# DIAPH1, Protein diaphanous homolog 1, Homo sapiens (entries 1 to 265 of 1063)

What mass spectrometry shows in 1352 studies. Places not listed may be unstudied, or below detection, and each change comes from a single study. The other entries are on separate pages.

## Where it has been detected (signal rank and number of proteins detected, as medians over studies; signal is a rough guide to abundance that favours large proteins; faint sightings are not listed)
* TEX cells: no. 76 of 6800 (1 study)
* cervical squamous cell carcinoma cells: no. 79 of 6300 (1 study)
* THP-1 macrophages (Homo sapiens with Vaccinia virus): no. 92 of 7200 (1 study)
* KBM-7 cells: no. 110 of 7500 (1 study)
* LM2 cells: no. 120 of 7400 (1 study)
* SNU-C5 cells (Homo sapiens with Escherichia coli): no. 140 of 9100 (1 study)
* mammary epithelial and breast cancer cell lines: no. 110 of 4300 (1 study)
* SNU-C5 cells: no. 160 of 8000 (1 study)
* fibroblasts (Homo sapiens with Murine respirovirus): no. 160 of 7300 (1 study)
* CD4+CCR6+ T cells: no. 140 of 5000 (1 study)
* GSC456 glioblastoma stem cells: no. 180 of 7000 (1 study)
* OCI-Ly1 cells: no. 200 of 7900 (1 study)
* blood platelets: no. 110 of 2600 (4 studies, 39 to 310)
* OCI-AML5 cells: no. 180 of 5900 (1 study)
* KM12L4a cells: no. 180 of 5600 (1 study)
* MDA-MB-231-LM2 cells: no. 180 of 5600 (1 study)
* HEL92.1.7 cells: no. 190 of 5800 (1 study)
* NALM-6 cells: no. 230 of 8100 (1 study)
* MCF7 and T47D cells: no. 220 of 7400 (1 study)
* MOLT-4 cells: no. 190 of 5600 (2 studies, 110 to 270)
* giant cell tumor of bone cells: no. 210 of 7000 (1 study)
* HLE-B3 cells: no. 180 of 4600 (1 study)
* pelvis bone marrow: no. 210 of 5500 (1 study)
* JJN-3 cells: no. 260 of 8400 (1 study)
* Panc 10.05 cells: no. 210 of 5500 (1 study)
* lymphoblastoid cells: no. 170 of 3600 (2 studies, 71 to 280)
* KG-1a cells: no. 240 of 6000 (1 study)
* UT-7 cells: no. 230 of 5900 (1 study)
* EOL-1 cells: no. 240 of 5900 (1 study)
* vertebra bone marrow: no. 230 of 5400 (1 study)
* hepatic progenitor cells: no. 180 of 3400 (1 study)
* HaCaT cells (Homo sapiens with Human alphaherpesvirus 1): no. 240 of 5800 (1 study)
* luminal progenitor cells: no. 240 of 5800 (1 study)
* RS4;11 cells: no. 240 of 5800 (1 study)
* memory T cells: no. 230 of 5500 (1 study)
* SET-2 cells: no. 240 of 5900 (1 study)
* MEL202 R625G-DEG cells: no. 280 of 7900 (1 study)
* naive T cells: no. 240 of 5400 (1 study)
* ME-1 cells: no. 250 of 5800 (1 study)
* 1BR3-hTERT cells: no. 290 of 7400 (1 study)
* MEG-01 cells: no. 290 of 7300 (2 studies, 210 to 360)
* osteosarcoma cells: no. 290 of 7100 (1 study)
* fibroblasts (Homo sapiens with human cytomegalovirus): no. 280 of 6600 (1 study)
* PLB-985 cells: no. 270 of 5900 (1 study)
* hepatocyte-like cells: no. 200 of 3300 (1 study)
* SEM cells: no. 320 of 8100 (1 study)
* embryoid bodies: no. 300 of 7200 (1 study)
* platelets: no. 200 of 3100 (7 studies, 130 to 270)
* SKM-1 cells: no. 280 of 6000 (1 study)
* HEL cells: no. 270 of 5500 (1 study)
* synovial membrane: no. 300 of 7000 (1 study)
* testis: no. 280 of 5700 (1 study)
* vertebra: no. 280 of 5700 (1 study)
* BxPC-3 cells: no. 220 of 3300 (3 studies, 220 to 670)
* A549-hACE2 cells: no. 310 of 6700 (1 study)
* SW1990 cells: no. 320 of 7000 (1 study)
* RERF-LC-KJ cells: no. 220 of 3300 (1 study)
* A549-hACE2 cells (Homo sapiens with Severe acute respiratory syndrome coronavirus 2): no. 320 of 6700 (1 study)
* GP2d cells: no. 310 of 6200 (1 study)
* T-ALL cells: no. 280 of 4800 (2 studies, 220 to 340)
* HFFF2 cells (Homo sapiens with Human betaherpesvirus 5): no. 340 of 6800 (1 study)
* colorectal cancer organoids: no. 330 of 6300 (2 studies, 190 to 460)
* pelvis: no. 310 of 5400 (1 study)
* low-grade serous ovarian cancer cells: no. 240 of 3400 (1 study)
* RC-K8 cells: no. 370 of 7800 (1 study)
* THP-1 cells (Homo sapiens with Semliki Forest virus): no. 300 of 4900 (1 study)
* HFFF-TERT fibroblasts: no. 360 of 6900 (2 studies, 230 to 480)
* HFFF-TERT fibroblasts (Homo sapiens with Vaccinia virus): no. 360 of 6900 (2 studies, 220 to 500)
* SQ20B cells: no. 250 of 3200 (1 study)
* Jurkat cells: no. 350 of 5600 (19 studies, middle half 200 to 470)
* OKF6/TERT1 cells: no. 300 of 4100 (1 study)
* MDA-MB-468 cells: no. 350 of 5600 (5 studies, 120 to 980)
* NCM460 cells: no. 170 of 1300 (1 study)
* PNT1A cells: no. 340 of 5300 (1 study)
* U1 cells (Homo sapiens with Human immunodeficiency virus 1): no. 380 of 6400 (1 study)
* HSB-2 cells: no. 270 of 3300 (1 study)
* NCI-H929 cells: no. 450 of 8500 (1 study)
* K029A cells: no. 400 of 6600 (1 study)
* CD3+ T cells: no. 280 of 3100 (1 study)
* Huh7 cells (Homo sapiens with SARS coronavirus): no. 400 of 6500 (1 study)
* neutrophils: no. 270 of 2900 (5 studies, 160 to 740)
* SCC13 cells: no. 340 of 4400 (1 study)
* 1321N1 cells: no. 540 of 11000 (1 study)
* MM6 cells: no. 400 of 5900 (1 study)
* PL-21 cells: no. 400 of 5700 (1 study)
* regulatory T cells: no. 290 of 3100 (1 study)
* A549 cells (Homo sapiens with Simian adenovirus Y25 with Severe acute respiratory syndrome coronavirus 2): no. 430 of 6400 (1 study)
* NCI-H1568 cells: no. 460 of 7200 (1 study)
* prostate tumor orthograft (Homo sapiens with Mus musculus): no. 290 of 3000 (1 study)
* kidney tubular epithelial cells: no. 520 of 9200 (1 study)
* thyroid: no. 240 of 1900 (1 study)
* LS1034 cells: no. 490 of 7900 (1 study)
* OCI-AML2 cells: no. 400 of 5200 (2 studies, 340 to 470)
* HFFF-TERT fibroblasts (Homo sapiens with Human betaherpesvirus 5): no. 460 of 7000 (2 studies, 220 to 710)
* conventional CD4+ T cells: no. 310 of 3000 (1 study)
* LS180 cells: no. 590 of 11000 (1 study)
* BT-549 cells: no. 440 of 5900 (4 studies, 380 to 1700)
* KM12SM cells: no. 470 of 6700 (1 study)
* ML-2 cells: no. 440 of 5800 (1 study)
* SD-1 cells: no. 430 of 5700 (1 study)
* HBEC3-KT cells: no. 390 of 4600 (1 study)
* T2 cells: no. 400 of 4700 (1 study)
* alveoli: no. 220 of 1400 (1 study)
* N/TERT keratinocytes: no. 400 of 4700 (1 study)
* skull bone marrow: no. 390 of 4300 (1 study)
* stem cell-derived cerebral organoids: no. 440 of 5600 (1 study)
* intestinal epithelial cell monolayers: no. 440 of 5500 (1 study)
* SNU-423 cells: no. 480 of 6600 (1 study)
* HFFF-TERT fibroblasts (Homo sapiens with human cytomegalovirus): no. 450 of 5800 (1 study)
* HCCLM3 cells: no. 460 of 5800 (1 study)
* CD4+ T cells: no. 430 of 5200 (4 studies, 310 to 2600)
* placenta barrier model: no. 510 of 7000 (1 study)
* SCaBER cells: no. 440 of 5400 (1 study)
* low-density neutrophils: no. 350 of 3200 (1 study)
* SIG-M5 cells: no. 460 of 5800 (1 study)
* osteoblasts: no. 510 of 7100 (1 study)
* ACH-3P cells: no. 310 of 2600 (1 study)
* Caco-2 cells (Homo sapiens with Severe acute respiratory syndrome coronavirus 2): no. 440 of 5100 (4 studies, 180 to 500)
* COR-L24 cells: no. 570 of 8500 (1 study)
* KM12C cells: no. 510 of 6800 (1 study)
* monocyte-derived dendritic cells: no. 280 of 2100 (1 study)
* Mono-Mac-6 cells: no. 480 of 6000 (1 study)
* pleura: no. 470 of 5500 (1 study)
* cancer cell lines: no. 530 of 6900 (2 studies, 150 to 910)
* bladder cancer cell lines: no. 450 of 4900 (1 study)
* peripheral blood mononuclear cells: no. 490 of 5900 (5 studies, 43 to 590)
* THP-1 cells (Homo sapiens with Mycobacterium marinum): no. 360 of 3100 (1 study)
* endothelial cells: no. 430 of 4300 (1 study)
* epithelium overlying fibroblastic foci: no. 330 of 2500 (1 study)
* SiHa cells: no. 250 of 1400 (1 study)
* SCC61 cells: no. 380 of 3300 (1 study)
* urothelial tumoroids: no. 410 of 3800 (1 study)
* peripheral blood leukemia cells: no. 500 of 5600 (3 studies, 500 to 740)
* Huh7 cells (Homo sapiens with MERS coronavirus): no. 560 of 6900 (1 study)
* SiHa cells (Homo sapiens with Human papillomavirus type 16): no. 420 of 3900 (1 study)
* CD34+ hematopoietic stem/progenitor cells: no. 560 of 7000 (1 study)
* oral squamous cell carcinoma: no. 460 of 4600 (1 study)
* ocular surface: no. 270 of 1600 (1 study)
* low-grade serous ovarian carcinoma cell lines: no. 500 of 5500 (1 study)
* activated CD4+ T cells: no. 400 of 3400 (1 study)
* Caco-2 cells: no. 460 of 4500 (7 studies, 300 to 2100)
* OECM-1 cells: no. 560 of 6700 (1 study)
* LNCaP AI cells: no. 560 of 6700 (1 study)
* GAMG cells: no. 580 of 7000 (2 studies, 530 to 620)
* K562 cells: no. 530 of 5900 (24 studies, middle half 350 to 760)
* induced regulatory T cells: no. 410 of 3500 (1 study)
* bronchial epithelial cells (Homo sapiens with Severe acute respiratory syndrome coronavirus 2): no. 520 of 5400 (1 study)
* bronchial epithelial cells (Homo sapiens with Severe acute respiratory syndrome-related coronavirus): no. 530 of 5400 (1 study)
* AC16 cells (Homo sapiens with Severe acute respiratory syndrome coronavirus 2): no. 480 of 4400 (1 study)
* AsPC-1 cells: no. 460 of 4000 (3 studies, 340 to 560)
* SW480 and SW620 cells: no. 440 of 3700 (1 study)
* iPSC-derived neuronal cells: no. 640 of 7600 (1 study)
* 293T cells (Homo sapiens with Severe acute respiratory syndrome coronavirus 2): no. 640 of 7600 (1 study)
* MRC-5 cells (Homo sapiens with Simian adenovirus Y25 with Severe acute respiratory syndrome coronavirus 2): no. 570 of 5900 (1 study)
* bronchial epithelial cells: no. 450 of 3700 (3 studies, 420 to 1300)
* MOLT-16 cells: no. 430 of 3400 (1 study)
* tumor: no. 590 of 6200 (1 study)
* T cells: no. 460 of 3700 (7 studies, 330 to 680)
* iPSC-derived microglia: no. 610 of 6500 (3 studies, 280 to 1500)
* HL-60 cells: no. 520 of 4600 (6 studies, 190 to 1000)
* cultured breast cell line: no. 650 of 6900 (1 study)
* acute myeloid leukemia cells: no. 510 of 4300 (1 study)
* A673 cells: no. 600 of 5900 (2 studies, 320 to 890)
* UM-UC-3 cells: no. 510 of 4100 (2 studies, 450 to 570)
* WM239A cells: no. 670 of 7200 (1 study)
* blood neutrophils: no. 470 of 3500 (10 studies, middle half 380 to 590)
* NB4 cells: no. 560 of 4900 (2 studies, 420 to 700)
* CaOV3 cells: no. 570 of 5000 (1 study)
* A431/CCKBR cells: no. 480 of 3500 (1 study)
* ABC-1 cells: no. 470 of 3300 (1 study)
* Kasumi-1 cells: no. 540 of 4500 (3 studies, 190 to 580)
* umbilical cord blood: no. 380 of 2200 (1 study)
* monocytes: no. 440 of 2900 (4 studies, 230 to 700)
* HT-29 cells: no. 710 of 7500 (5 studies, 66 to 1700)
* U937 cells: no. 600 of 5400 (6 studies, 160 to 1000)
* P12-ICHIKAWA cells: no. 480 of 3300 (1 study)
* CD8+ T cells: no. 400 of 2400 (4 studies, 340 to 980)
* cultured cancer cells: no. 760 of 8300 (1 study)
* mesangial cells: no. 690 of 6800 (1 study)
* small airway: no. 430 of 2600 (1 study)
* white blood cells: no. 390 of 2100 (2 studies, 200 to 570)
* intermediate monocytes: no. 550 of 4100 (1 study)
* JSQ-3 cells: no. 490 of 3300 (1 study)
* Huh7 cells (Homo sapiens with Severe acute respiratory syndrome coronavirus 2): no. 660 of 5900 (2 studies, 630 to 700)
* Calu-3 cells (Homo sapiens with Severe acute respiratory syndrome coronavirus 2): no. 750 of 7400 (4 studies, 110 to 930)
* RT-112 cells: no. 440 of 2600 (1 study)
* pericytes (Homo sapiens with Human immunodeficiency virus 1 with Severe acute respiratory syndrome coronavirus 2): no. 710 of 6500 (1 study)
* epithelial cells: no. 470 of 2900 (1 study)
* pericytes: no. 710 of 6500 (1 study)
* urothelial tumor cells: no. 540 of 3700 (1 study)
* A375 cells: no. 670 of 5800 (15 studies, middle half 430 to 1200)
* limbal epithelial stem cells: no. 570 of 4100 (1 study)
* PC-3 and PC-3M cells: no. 450 of 2600 (1 study)
* MKN45 cells: no. 440 of 2400 (1 study)
* monocytes (Homo sapiens with Zika virus): no. 480 of 2800 (1 study)
* SW480 cells: no. 730 of 6700 (8 studies, middle half 420 to 1200)
* MCF7-TR cells: no. 510 of 3100 (1 study)
* enteroids: no. 720 of 6300 (1 study)
* LX-2 cells: no. 780 of 7300 (2 studies, 470 to 1100)
* pericytes (Homo sapiens with Severe acute respiratory syndrome coronavirus 2): no. 740 of 6500 (1 study)
* metastatic pancreatic ductal adenocarcinoma tumor: no. 770 of 7000 (1 study)
* HUVEC-CS cells: no. 720 of 5900 (1 study)
* SaOS-2 cells: no. 780 of 7000 (1 study)
* synovial fibroblasts: no. 730 of 6000 (1 study)
* H441 cells: no. 820 of 7600 (3 studies, 800 to 1900)
* Expi293F cells: no. 550 of 3400 (1 study)
* blood: no. 550 of 3400 (1 study)
* iPSC-derived neural cells: no. 860 of 8300 (1 study)
* organotypic epidermis: no. 780 of 6700 (1 study)
* cerebral thrombus: no. 220 of 530 (1 study)
* KG-1 cells: no. 740 of 6000 (1 study)
* prostate cancer cells: no. 870 of 8400 (2 studies, 290 to 1500)
* pancreatic neuroendocrine neoplasm: no. 800 of 7000 (1 study)
* A549-ACE2 cells: no. 720 of 5700 (3 studies, 220 to 1600)
* embryonic stem cells: no. 820 of 7200 (5 studies, 350 to 2000)
* intestinal organoid monolayers (Homo sapiens with microbial community): no. 770 of 6300 (1 study)
* NLF cells: no. 580 of 3600 (1 study)
* lentoid bodies: no. 900 of 8700 (1 study)
* pluripotent stem cell-derived neurons: no. 620 of 4100 (1 study)
* A549-ACE2 cells (Homo sapiens with Severe acute respiratory syndrome coronavirus 2): no. 740 of 5700 (3 studies, 240 to 1700)
* thymus: no. 540 of 3100 (1 study)
* glioblastoma stem cells: no. 570 of 3400 (1 study)
* DAOY cells: no. 750 of 5900 (2 studies, 420 to 1100)
* AML blasts: no. 740 of 5800 (2 studies, 450 to 1000)
* peripheral blood AML blasts: no. 730 of 5500 (1 study)
* SUM159PT cells: no. 740 of 5600 (5 studies, 280 to 1200)
* A549 cells (Homo sapiens with Human adenovirus C serotype 5): no. 740 of 5600 (1 study)
* CD8+ CAR-T cells: no. 790 of 6400 (1 study)
* HFE145 cells: no. 480 of 2400 (1 study)
* Calu-3 cells: no. 860 of 7400 (2 studies, 800 to 920)
* Ishikawa cells: no. 730 of 5400 (2 studies, 460 to 1000)
* KM12 cells: no. 740 of 5500 (2 studies, 160 to 1300)
* PSN1 cells: no. 940 of 8900 (1 study)
* CCRF-CEM cells: no. 600 of 3600 (1 study)
* HFFF2 cells: no. 820 of 6700 (1 study)
* LN-18 cells: no. 480 of 2300 (1 study)
* pancreatic cancer cell lines: no. 600 of 3500 (1 study)
* pancreatic stellate cells: no. 660 of 4200 (1 study)
* MelJuSo cells: no. 730 of 5000 (2 studies, 380 to 1100)
* Hs 578T cells: no. 780 of 5600 (2 studies, 380 to 1200)
* KURAMOCHI cells: no. 740 of 5100 (1 study)
* SU.86.86 cells: no. 920 of 7900 (1 study)
* CHME3 cells: no. 640 of 3800 (1 study)
* 293T cells: no. 760 of 5400 (2 studies, 650 to 880)
* HPDE cells: no. 520 of 2500 (1 study)
* MDA-MB-231 cells: no. 700 of 4500 (35 studies, middle half 320 to 1000)
* VM-Cub-1 cells: no. 510 of 2400 (1 study)
* dermal lymphatic endothelial cells: no. 710 of 4600 (1 study)
* WPMY-1 cells: no. 590 of 3100 (1 study)
* HT-1080 cells: no. 760 of 5000 (5 studies, 640 to 2100)
* UMRC-2 cells: no. 520 of 2400 (1 study)
* LM3 cells: no. 780 of 5300 (1 study)
* THP-1 cells: no. 710 of 4400 (20 studies, middle half 490 to 1100)
* RPMI-8226 cells: no. 850 of 6200 (2 studies, 640 to 1000)
* LOUCY cells: no. 650 of 3600 (1 study)
* PL45 cells: no. 540 of 2500 (1 study)
* lung tumor: no. 750 of 4700 (5 studies, 520 to 2300)
* MV4-11 cells: no. 870 of 6300 (6 studies, 200 to 1200)
* triple-negative breast cancer cells: no. 520 of 2300 (1 study)
* MCF-7 cells: no. 740 of 4600 (32 studies, middle half 510 to 1000)
* A549 cells (Homo sapiens with Severe acute respiratory syndrome coronavirus 2): no. 700 of 4100 (4 studies, 410 to 1400)
* EGI-1 cells: no. 840 of 5800 (1 study)
* iPS cells: no. 640 of 3400 (5 studies, 510 to 1500)
* A549 cells (Homo sapiens with Influenza B virus): no. 800 of 5300 (1 study)
* gastric cancer cell lines: no. 960 of 7500 (1 study)